Title: Homo sapiens TMEM106A (Transmembrane protein 106A)

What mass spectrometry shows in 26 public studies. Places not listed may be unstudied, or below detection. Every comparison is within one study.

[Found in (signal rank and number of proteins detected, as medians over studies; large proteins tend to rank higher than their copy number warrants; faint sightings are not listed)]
• iPSC-derived macrophages: #1600 of 5300 (1 study)
• microglia: #2800 of 7200 (1 study)
• iPSC-derived microglia: #3200 of 6700 (2 studies, 3100 to 3400)
• monocyte-derived macrophages: #3100 of 5800 (5 studies, 3000 to 4300)
• THP-1 macrophages: #3300 of 5600 (4 studies, 2600 to 4800)
• HepG2 cells: #4500 of 8400 (2 studies, 4200 to 4800)
• THP-1 macrophages (Homo sapiens with Vaccinia virus): #4500 of 7200 (1 study)
• SK-MEL-28 cells: #6900 of 11000 (1 study)

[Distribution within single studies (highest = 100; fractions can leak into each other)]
• COG-LL-394h cells 100, Kasumi-10 cells 94, COG-LL-355h cells 88, CCRF-SB cells 55, down to MOLT-13 cells 17

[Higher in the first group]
• human HMC3 microglial cells | Torin2 (24 h) vs DMSO | 2x (n=3)
• human MEG-01 megakaryoblastic cells | wild-type FLI1 overexpression vs empty vector | 1.7x (n=4)
• human OCI-Ly8 diffuse large B cell lymphoma cells | DOT1L inhibitor plus EZH2 inhibitor vs DMSO | 1.9x (n=4)
• PMA-differentiated human THP-1 macrophages | MVA infection (12 h) vs mock-infected (12 h) | 1.6x (n=2)
• PMA-differentiated human THP-1 macrophages | MVA infection with cytosine arabinoside (12 h) vs mock-infected (12 h) | 1.6x (n=2)
• PMA-differentiated human THP-1 macrophages vs human THP-1 cells | PMA-differentiated M0 macrophages vs undifferentiated THP-1 monocytes | 5.2x (n=3)

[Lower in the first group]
• primary B cells isolated from human peripheral blood and cultured | EBV infection (2 days) vs uninfected | 1.4x (n=3)
• primary B cells isolated from human peripheral blood and cultured | EBV infection (4 days) vs uninfected | 2.1x (n=3)
• primary B cells isolated from human peripheral blood and cultured | EBV infection (7 days) vs uninfected | 2.3x (n=3)
• primary B cells isolated from human peripheral blood and cultured | EBV infection (14 days) vs uninfected | 2x (n=3)
• human HT-29 colorectal adenocarcinoma cells | CAVIN1 knockdown vs non-targeting control siRNA | 3.3x (n=6)
• NP-40-soluble fraction of human IMR90 lung fibroblasts | replicative senescent vs proliferative | 1.8x (n=4)
• human induced pluripotent stem cells 201B7 vs human dermal fibroblasts HDF1388 in culture | iPSC 201B7 vs parental dermal fibroblasts | quantified only in Fibroblasts (n=3)
• human UM-Chor1 chordoma cells expressing Cas9 | TBXT-inhibiting DARPin D4 vs control DARPin E3_5, both with non-targeting sgRNA | 2.2x (n=3)
• human UM-Chor1 chordoma cells expressing Cas9 | TBXT-inhibiting DARPin D4 vs control DARPin E3_5, both with IGFBP3 knockout | 2.4x (n=3)
• urine of adult people | CKD stage 5 vs CKD stage 1 | 27x (n=9)